**Disks large-associated protein 1 (DLGAP1) in Homo sapiens [O14490]**

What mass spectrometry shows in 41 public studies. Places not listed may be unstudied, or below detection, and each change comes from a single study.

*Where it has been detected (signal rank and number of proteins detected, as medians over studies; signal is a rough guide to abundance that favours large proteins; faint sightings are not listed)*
  prefrontal cortex	rank 640 of 8500 (1 study)
  temporal cortex	rank 1000 of 4800 (2 studies, 930 to 1100)
  white matter	rank 1300 of 6900 (1 study)
  motor cortex	rank 960 of 3000 (1 study)
  cerebral cortex	rank 1300 of 5500 (5 studies, 1200 to 4600)
  CA1 region of hippocampus	rank 1700 of 5300 (1 study)
  hippocampus	rank 1600 of 4200 (3 studies, 720 to 1800)
  premotor cortex	rank 1500 of 3700 (1 study)
  middle temporal gyrus	rank 1600 of 3200 (1 study)
  cerebellum	rank 1700 of 3700 (4 studies, 1300 to 2200)
  sensorimotor cortex	rank 1600 of 3200 (1 study)
  perirhinal cortex	rank 2400 of 4900 (1 study)
  brain	rank 2300 of 4500 (4 studies, 1200 to 3000)
  entorhinal cortex	rank 2600 of 4800 (1 study)
  frontal cortex	rank 2300 of 3700 (3 studies, 1800 to 2300)
  Ewing sarcoma cells	rank 3200 of 7300 (1 study)
  dentate gyrus	rank 2900 of 4900 (1 study)
  A673 cells	rank 3300 of 6300 (1 study)
  parietal cortex	rank 2500 of 3700 (1 study)
  temporal lobe	rank 2600 of 3800 (1 study)
  cortical organoids	rank 3800 of 6100 (1 study)
  blastocyst	rank 3800 of 5800 (1 study)
  NCI-H660 cells	rank 5300 of 9500 (1 study)

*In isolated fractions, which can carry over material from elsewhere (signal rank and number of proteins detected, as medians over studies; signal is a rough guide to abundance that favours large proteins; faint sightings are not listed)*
  brain, sarkosyl-insoluble fraction	rank 93 of 2500 (1 study)
  angular gyrus, sarkosyl-insoluble fraction	rank 250 of 7500 (1 study)
  cerebral cortex, insoluble fraction	rank 170 of 1200 (1 study)
  cerebral cortex, sarkosyl-insoluble fraction	rank 260 of 1800 (1 study)
  cerebral cortex, synaptoneurosomes	rank 810 of 5400 (1 study)

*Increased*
  gemcitabine (20 nM, 24 h) vs untreated — human A375 melanoma cells — 1.6x (n=3)
  vemurafenib (24 h) vs untreated — human A375 melanoma cells — 1.7x (n=3)
  cortical organoids (IDMA medium) vs undifferentiated iPSCs — 10-week cortical organoids differentiated from human induced pluripotent stem cells vs human induced pluripotent stem cells (UCLiOO017-A-1 line) — quantified only in IDMA organoid (n=3)
  cortical organoids (BrainPhys medium) vs undifferentiated iPSCs — 10-week cortical organoids differentiated from human induced pluripotent stem cells vs human induced pluripotent stem cells (UCLiOO017-A-1 line) — quantified only in BrainPhys organoid (n=3)
  day 7 of neuronal induction vs undifferentiated iPSCs — human iPSC-derived cells carrying doxycycline-inducible NGN2, cultured feeder-free — 1.9x (n=3)
  day 14 of neuronal induction vs undifferentiated iPSCs — human iPSC-derived cells carrying doxycycline-inducible NGN2, cultured feeder-free — 2x (n=3)
  day 14 of neuronal differentiation vs undifferentiated iPSCs — human KOLF2.1J iPSCs differentiated into neurons in culture — 1.9x (n=5)
  day 28 of neuronal differentiation vs undifferentiated iPSCs — human KOLF2.1J iPSCs differentiated into neurons in culture — 2x (n=5)
  day 60 vs day 40 — intact dorsal forebrain-enriched telencephalic organoids grown from human H9 embryonic stem cells — 1.8x (n=3)
  day 90 vs day 60 — intact dorsal forebrain-enriched telencephalic organoids grown from human H9 embryonic stem cells — 1.4x (n=3)

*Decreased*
  day 1 vs day 0 of neuronal differentiation — H9 human embryonic stem cells differentiating into induced neurons by NGN2 induction — 1.5x (n=2)
  day 2 vs day 0 of neuronal differentiation — H9 human embryonic stem cells differentiating into induced neurons by NGN2 induction — 1.7x (n=2)
  day 4 vs day 0 of neuronal differentiation — H9 human embryonic stem cells differentiating into induced neurons by NGN2 induction — 1.7x (n=2)
  day 6 vs day 0 of neuronal differentiation — H9 human embryonic stem cells differentiating into induced neurons by NGN2 induction — 2.1x (n=2); this study has 3 more such comparisons
  day 3 of neuronal differentiation vs undifferentiated iPSCs — human KOLF2.1J iPSCs differentiated into neurons in culture — quantified only in day 0 (n=5)
  SW620 vs SW480 cells — human SW620 colorectal adenocarcinoma cells vs human SW480 colorectal adenocarcinoma cells — 1.4x (n=3)

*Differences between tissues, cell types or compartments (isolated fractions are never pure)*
  density fraction 7 (mitochondria-enriched EVs) vs fraction 4 (endo-lysosomal-enriched EVs) — extracellular vesicles isolated by density gradient from postmortem brain tissue of individuals with Alzheimer's disease — 1.5x higher (n=8)
  white matter vs cortex in control brain — laser-microdissected formalin-fixed post-mortem human brain tissue — 10x lower (n=3)

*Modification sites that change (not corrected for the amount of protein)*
  S134 phosphorylation (O14490): 8 days vs 0 min of differentiation — human pluripotent stem cells differentiating into cerebral organoids — 2x lower (n=4)
  S169 phosphorylation (O14490): 4 days vs 0 min of differentiation — human pluripotent stem cells differentiating into cerebral organoids — 1.7x lower (n=4)
  S169 phosphorylation (O14490): 8 days vs 0 min of differentiation — human pluripotent stem cells differentiating into cerebral organoids — 1.8x lower (n=4)
  S397 phosphorylation (O14490): 8 days vs 0 min of differentiation — human pluripotent stem cells differentiating into cerebral organoids — 1.4x lower (n=4)
  S412 phosphorylation (O14490): 10% serum (10 min) vs untreated — human cardiac myocytes (HCM) in culture — 2.6x higher (n=4)
  S419 phosphorylation (O14490): 10% serum (10 min) vs untreated — human cardiac myocytes (HCM) in culture — 2.4x lower (n=4)
  S419 phosphorylation (O14490): 10% serum (10 min) vs untreated — human ML-1 cells — 4.3x lower (n=4)
  S419 phosphorylation (O14490): 8 days vs 0 min of differentiation — human pluripotent stem cells differentiating into cerebral organoids — 2x lower (n=4)
  S431 phosphorylation (O14490): 10% serum (10 min) vs untreated — human cardiac myocytes (HCM) in culture — 1.7x lower (n=4)
  T430 phosphorylation (O14490): 4 days vs 0 min of differentiation — human pluripotent stem cells differentiating into cerebral organoids — 1.6x lower (n=4)
  T430 phosphorylation (O14490): 8 days vs 0 min of differentiation — human pluripotent stem cells differentiating into cerebral organoids — 1.7x lower (n=4)